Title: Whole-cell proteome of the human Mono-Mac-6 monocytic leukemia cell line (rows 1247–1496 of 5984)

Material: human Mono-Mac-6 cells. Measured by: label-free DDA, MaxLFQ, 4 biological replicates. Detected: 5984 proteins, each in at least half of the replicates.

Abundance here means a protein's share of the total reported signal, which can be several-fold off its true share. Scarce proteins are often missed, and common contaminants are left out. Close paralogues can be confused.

Thimet oligopeptidase (THOP1): 0.014%; Protein phosphatase 1 regulatory subunit 27 (PPP1R27): 0.014%; Huntingtin-interacting protein K (HYPK): 0.014%; Ataxin-10 (ATXN10): 0.014%; ATPase GET3 (GET3): 0.014%; Ubiquitin-fold modifier-conjugating enzyme 1 (UFC1): 0.014%; Ras-related protein Rab-5C (RAB5C): 0.014%; Glutathione S-transferase Mu 3 (GSTM3): 0.014%; Proteasome subunit beta type-4 (PSMB4): 0.014%; Splicing factor 3B subunit 5 (SF3B5): 0.013%; AP-3 complex subunit beta-1 (AP3B1): 0.013%; U4/U6 small nuclear ribonucleoprotein Prp4 (PRPF4): 0.013%; Nuclear transport factor 2 (NUTF2): 0.013%; Sorting nexin-5 (SNX5): 0.013%; Integrin-linked kinase-associated serine/threonine phosphatase 2C (ILKAP): 0.013%; Zinc finger CCCH domain-containing protein 15 (ZC3H15): 0.013%; Hepatoma-derived growth factor-related protein 2 (HDGFL2): 0.013%.
Nuclear pore complex protein Nup214 (NUP214): 0.013%; Ribosome biogenesis protein BRX1 homolog (BRIX1): 0.013%; Glutaminase kidney isoform, mitochondrial (GLS): 0.013%; Formin-binding protein 1 (FNBP1): 0.013%; Serine/arginine-rich splicing factor 5 (SRSF5): 0.013%; Chromosome alignment-maintaining phosphoprotein 1 (CHAMP1): 0.013%; Nuclear pore glycoprotein p62 (NUP62): 0.013%; Transcription factor A, mitochondrial (TFAM): 0.013%; RNA-binding protein RO60 (RO60): 0.013%; UDP-N-acetylglucosamine--peptide N-acetylglucosaminyltransferase 110 kDa subunit (OGT): 0.013%; DAZ-associated protein 1 (DAZAP1): 0.013%; RNA-binding protein 26 (RBM26): 0.013%; Serine/threonine-protein phosphatase PGAM5, mitochondrial (PGAM5): 0.013%; ADP-ribosylation factor GTPase-activating protein 2 (ARFGAP2): 0.013%; Splicing factor C9orf78 (C9orf78): 0.013%; Acetyl-CoA carboxylase 1 (ACACA): 0.013%; Aldehyde dehydrogenase family 16 member A1 (ALDH16A1): 0.013%.
Leukosialin (SPN): 0.013%; Brefeldin A-inhibited guanine nucleotide-exchange protein 1 (ARFGEF1): 0.013%; Cysteine--tRNA ligase, cytoplasmic (CARS1): 0.013%; DnaJ homolog subfamily B member 1 (DNAJB1): 0.013%; Golgi-specific brefeldin A-resistance guanine nucleotide exchange factor 1 (GBF1): 0.013%; Flavin reductase (NADPH) (BLVRB): 0.013%; Condensin complex subunit 3 (NCAPG): 0.013%; WD repeat-containing protein 43 (WDR43): 0.013%; Histone H1.4 (H1-4): 0.013%; Flotillin-1 (FLOT1): 0.013%; SEC23-interacting protein (SEC23IP): 0.013%; Uridine-cytidine kinase 2 (UCK2): 0.013%; Protein FAM107B (FAM107B): 0.013%; COP9 signalosome complex subunit 4 (COPS4): 0.013%; WD repeat and FYVE domain-containing protein 1 (WDFY1): 0.013%; YTH domain-containing family protein 2 (YTHDF2): 0.013%; Mitogen-activated protein kinase 14 (MAPK14): 0.013%.
Gamma-parvin (PARVG): 0.013%; Serine palmitoyltransferase 1 (SPTLC1): 0.013%; Annexin A4 (ANXA4): 0.013%; Engulfment and cell motility protein 1 (ELMO1): 0.013%; Transcription factor BTF3 homolog 4 (BTF3L4): 0.013%; GTP-binding protein 4 (GTPBP4): 0.013%; Lysine-specific histone demethylase 1A (KDM1A): 0.013%; 2',3'-cyclic-nucleotide 3'-phosphodiesterase (CNP): 0.013%; Rho GTPase-activating protein 4 (ARHGAP4): 0.013%; Small ubiquitin-related modifier 1 (SUMO1): 0.013%; Nuclear pore complex protein Nup85 (NUP85): 0.013%; Cytochrome c (CYCS): 0.013%; Acid ceramidase (ASAH1): 0.013%; SRSF protein kinase 1 (SRPK1): 0.013%; Probable rRNA-processing protein EBP2 (EBNA1BP2): 0.013%; DNA mismatch repair protein Msh2 (MSH2): 0.013%; Guanine nucleotide-binding protein-like 3 (GNL3): 0.013%.
Ras-related protein Rab-1B (RAB1B): 0.013%; CAAX prenyl protease 1 homolog (ZMPSTE24): 0.013%; Luc7-like protein 3 (LUC7L3): 0.013%; Spermine synthase (SMS): 0.013%; Cytochrome c oxidase subunit 6B1 (COX6B1): 0.013%; Prolyl 4-hydroxylase subunit alpha-1 (P4HA1): 0.013%; SWI/SNF-related matrix-associated actin-dependent regulator of chromatin subfamily D member 2 (SMARCD2): 0.013%; Actin-binding LIM protein 1 (ABLIM1): 0.013%; Serine/threonine-protein kinase Nek9 (NEK9): 0.013%; NADPH oxidase 2 (CYBB): 0.013%; (E3-independent) E2 ubiquitin-conjugating enzyme (UBE2O): 0.013%; F-box-like/WD repeat-containing protein TBL1XR1 (TBL1XR1): 0.013%; tRNA methyltransferase 10 homolog C (TRMT10C): 0.013%; Mini-chromosome maintenance complex-binding protein (MCMBP): 0.013%; Golgin subfamily B member 1 (GOLGB1): 0.013%; Nicotinate phosphoribosyltransferase (NAPRT): 0.013%; Signal transducer and activator of transcription 3 (STAT3): 0.013%.
Stimulator of interferon genes protein (STING1): 0.013%; Protein scribble homolog (SCRIB): 0.013%; LIM and senescent cell antigen-like-containing domain protein 1 (LIMS1): 0.013%; Calcium homeostasis endoplasmic reticulum protein (CHERP): 0.013%; Erlin-1 (ERLIN1): 0.013%; Cleavage and polyadenylation specificity factor subunit 1 (CPSF1): 0.013%; Rho GTPase-activating protein 17 (ARHGAP17): 0.013%; Signal peptidase complex subunit 2 (SPCS2): 0.013%; COMM domain-containing protein 2 (COMMD2): 0.013%; Pyrroline-5-carboxylate reductase 2 (PYCR2): 0.012%; Rho guanine nucleotide exchange factor 6 (ARHGEF6): 0.012%; AP-2 complex subunit mu (AP2M1): 0.012%; Platelet-activating factor acetylhydrolase IB subunit alpha2 (PAFAH1B2): 0.012%; Cyclin-dependent kinase 6 (CDK6): 0.012%; Anamorsin (CIAPIN1): 0.012%; Trans-Golgi network integral membrane protein 2 (TGOLN2): 0.012%; Drebrin (DBN1): 0.012%.
Zinc finger Ran-binding domain-containing protein 2 (ZRANB2): 0.012%; Glutamate-rich WD repeat-containing protein 1 (GRWD1): 0.012%; Bromodomain-containing protein 4 (BRD4): 0.012%; Telomere-associated protein RIF1 (RIF1): 0.012%; ADP-dependent glucokinase (ADPGK): 0.012%; Leucine-rich repeat-containing protein 40 (LRRC40): 0.012%; Serine/arginine-rich splicing factor 11 (SRSF11): 0.012%; Pleiotropic regulator 1 (PLRG1): 0.012%; CD63 antigen (CD63): 0.012%; Delta(24)-sterol reductase (DHCR24): 0.012%; Secretory carrier-associated membrane protein 2 (SCAMP2): 0.012%; Tetratricopeptide repeat protein 1 (TTC1): 0.012%; Serglycin (SRGN): 0.012%; UBX domain-containing protein 1 (UBXN1): 0.012%; Proteasome subunit beta type-3 (PSMB3): 0.012%; Golgi reassembly-stacking protein 2 (GORASP2): 0.012%; Transducin beta-like protein 3 (TBL3): 0.012%.
Sequestosome-1 (SQSTM1): 0.012%; Cullin-1 (CUL1): 0.012%; Beta-centractin (ACTR1B): 0.012%; ATP synthase F(0) complex subunit g, mitochondrial (ATP5MG): 0.012%; Coronin-1B (CORO1B): 0.012%; Thioredoxin reductase 1, cytoplasmic (TXNRD1): 0.012%; Protein transport protein Sec24D (SEC24D): 0.012%; Cytosolic phospholipase A2 (PLA2G4A): 0.012%; Reticulocalbin-1 (RCN1): 0.012%; STE20-like serine/threonine-protein kinase (SLK): 0.012%; GTP:AMP phosphotransferase AK3, mitochondrial (AK3): 0.012%; Oxysterol-binding protein 1 (OSBP): 0.012%; ATP-dependent RNA helicase DDX19A (DDX19A): 0.012%; 26S proteasome non-ATPase regulatory subunit 5 (PSMD5): 0.012%; Beta-1-syntrophin (SNTB1): 0.012%; Long-chain-fatty-acid--CoA ligase 4 (ACSL4): 0.012%; Sec1 family domain-containing protein 1 (SCFD1): 0.012%.
Splicing factor 3A subunit 2 (SF3A2): 0.012%; Centrosomal protein of 170 kDa (CEP170): 0.012%; Tyrosine-protein kinase BTK (BTK): 0.012%; Proteasomal ubiquitin receptor ADRM1 (ADRM1): 0.012%; Tapasin (TAPBP): 0.012%; Gem-associated protein 5 (GEMIN5): 0.012%; Inosine-5'-monophosphate dehydrogenase 1 (IMPDH1): 0.012%; SNW domain-containing protein 1 (SNW1): 0.012%; Nucleoporin p54 (NUP54): 0.012%; Glycerol-3-phosphate dehydrogenase, mitochondrial (GPD2): 0.012%; Signal recognition particle subunit SRP54 (SRP54): 0.012%; Small nuclear ribonucleoprotein-associated proteins B and B' (SNRPB/SNRPN): 0.012%; High mobility group protein B3 (HMGB3): 0.012%; Peptidyl-prolyl cis-trans isomerase NIMA-interacting 1 (PIN1): 0.012%; Beta-glucuronidase (GUSB): 0.012%; GRIP1-associated protein 1 (GRIPAP1): 0.012%; Ras-related protein Rab-6A (RAB6A): 0.012%.
Methionine adenosyltransferase 2 subunit beta (MAT2B): 0.011%; Tubulin alpha-1C chain (TUBA1C): 0.011%; UDP-N-acetylhexosamine pyrophosphorylase-like protein 1 (UAP1L1): 0.011%; MMS19 nucleotide excision repair protein homolog (MMS19): 0.011%; Serine/arginine-rich splicing factor 10 (SRSF10): 0.011%; Coiled-coil domain-containing protein 124 (CCDC124): 0.011%; Inositol-3-phosphate synthase 1 (ISYNA1): 0.011%; ADP-sugar pyrophosphatase (NUDT5): 0.011%; Tubulin alpha-4A chain (TUBA4A): 0.011%; G-rich sequence factor 1 (GRSF1): 0.011%; Double-strand break repair protein MRE11 (MRE11): 0.011%; Coatomer subunit gamma-2 (COPG2): 0.011%; Zinc finger RNA-binding protein (ZFR): 0.011%; 3'(2'),5'-bisphosphate nucleotidase 1 (BPNT1): 0.011%; Gamma-glutamyl hydrolase (GGH): 0.011%; Histone acetyltransferase type B catalytic subunit (HAT1): 0.011%; Exportin-7 (XPO7): 0.011%.
Endoribonuclease LACTB2 (LACTB2): 0.011%; BH3-interacting domain death agonist (BID): 0.011%; Hippocalcin-like protein 1 (HPCAL1): 0.011%; SH3 domain-containing kinase-binding protein 1 (SH3KBP1): 0.011%; YLP motif-containing protein 1 (YLPM1): 0.011%; Replication factor C subunit 2 (RFC2): 0.011%; Isopentenyl-diphosphate Delta-isomerase 1 (IDI1): 0.011%; Serpin H1 (SERPINH1): 0.011%; RNA-binding protein 12 (RBM12): 0.011%; Transcriptional repressor protein YY1 (YY1): 0.011%; Ragulator complex protein LAMTOR5 (LAMTOR5): 0.011%; Cytochrome c oxidase copper chaperone (COX17): 0.011%; U1 small nuclear ribonucleoprotein C (SNRPC): 0.011%; Peptidyl-prolyl cis-trans isomerase FKBP2 (FKBP2): 0.011%; V-type proton ATPase subunit H (ATP6V1H): 0.011%; Signal peptide peptidase (HM13): 0.011%; Cyclin-dependent kinase 11B (CDK11B/CDK11A): 0.011%.
Cohesin subunit SA-2 (STAG2): 0.011%; Nuclear factor NF-kappa-B p105 subunit (NFKB1): 0.011%; Pumilio homolog 3 (PUM3): 0.011%; Nuclear pore complex protein Nup160 (NUP160): 0.011%; AT-rich interactive domain-containing protein 1A (ARID1A): 0.011%; Inositol monophosphatase 1 (IMPA1): 0.011%; Integrin alpha-4 (ITGA4): 0.011%; Cytochrome b5 type B (CYB5B): 0.011%; Testin (TES): 0.011%; Rho GTPase-activating protein 15 (ARHGAP15): 0.011%; Ribosomal protein S6 kinase alpha-3 (RPS6KA3): 0.011%; Serine/threonine-protein kinase OSR1 (OXSR1): 0.011%; Oxygen-dependent coproporphyrinogen-III oxidase, mitochondrial (CPOX): 0.011%; Zinc finger protein 638 (ZNF638): 0.011%; Cytosolic purine 5'-nucleotidase (NT5C2): 0.011%; Tricarboxylate transport protein, mitochondrial (SLC25A1): 0.011%; Nuclear pore complex protein Nup107 (NUP107): 0.011%.
Small ubiquitin-related modifier 3 (SUMO3): 0.011%, seen in 3 of 4; Phosphatidylinositol-binding clathrin assembly protein (PICALM): 0.011%; CXXC motif containing zinc binding protein (CZIB): 0.011%; Multiple coagulation factor deficiency protein 2 (MCFD2): 0.011%; Mitochondrial import receptor subunit TOM20 homolog (TOMM20): 0.011%; E3 ubiquitin-protein ligase RNF114 (RNF114): 0.011%; Armadillo repeat-containing protein 6 (ARMC6): 0.011%; Nuclear ubiquitous casein and cyclin-dependent kinase substrate 1 (NUCKS1): 0.011%; Rho-associated protein kinase 1 (ROCK1): 0.011%; Kinesin-like protein KIF11 (KIF11): 0.011%; Elongin-A (ELOA): 0.011%; Exportin-T (XPOT): 0.011%; Cyclin-dependent kinase 4 (CDK4): 0.011%; Splicing factor 3B subunit 4 (SF3B4): 0.011%; Ubiquitin carboxyl-terminal hydrolase 15 (USP15): 0.011%; Leukocyte-associated immunoglobulin-like receptor 1 (LAIR1): 0.011%; dCTP pyrophosphatase 1 (DCTPP1): 0.011%.
Fructose-bisphosphate aldolase C (ALDOC): 0.011%; Opioid growth factor receptor (OGFR): 0.011%; Nucleolar protein 14 (NOP14): 0.011%; Metaxin-1 (MTX1): 0.011%; Tubulin-specific chaperone D (TBCD): 0.011%; Mitotic spindle assembly checkpoint protein MAD1 (MAD1L1): 0.011%; Tubulin-folding cofactor B (TBCB): 0.011%; Spliceosome-associated protein CWC27 homolog (CWC27): 0.011%; Mitochondrial disaggregase (CLPB): 0.011%; Reticulon-3 (RTN3): 0.011%; Adenylosuccinate lyase (ADSL): 0.011%; Sorting and assembly machinery component 50 homolog (SAMM50): 0.011%; Dolichyl-diphosphooligosaccharide--protein glycosyltransferase subunit DAD1 (DAD1): 0.011%; RNA-binding protein 10 (RBM10): 0.011%; PCI domain-containing protein 2 (PCID2): 0.011%; COP9 signalosome complex subunit 1 (GPS1): 0.011%; E3 ubiquitin-protein ligase BRE1B (RNF40): 0.011%.
Tubulin gamma-1 chain (TUBG1/TUBG2): 0.011%; Protein phosphatase 1 regulatory subunit 7 (PPP1R7): 0.011%; Peptidyl-prolyl cis-trans isomerase FKBP5 (FKBP5): 0.011%; 26S proteasome non-ATPase regulatory subunit 14 (PSMD14): 0.011%; CAP-Gly domain-containing linker protein 1 (CLIP1): 0.011%; Mitochondrial import inner membrane translocase subunit Tim8 B (TIMM8B): 0.011%; DNA-binding protein Ikaros (IKZF1): 0.01%; Coiled-coil domain-containing protein 6 (CCDC6): 0.01%; Serine/threonine-protein phosphatase 2A activator (PTPA): 0.01%; Importin subunit alpha-4 (KPNA3): 0.01%; Myocyte-specific enhancer factor 2D (MEF2D): 0.01%; Pre-mRNA-splicing factor SYF1 (XAB2): 0.01%.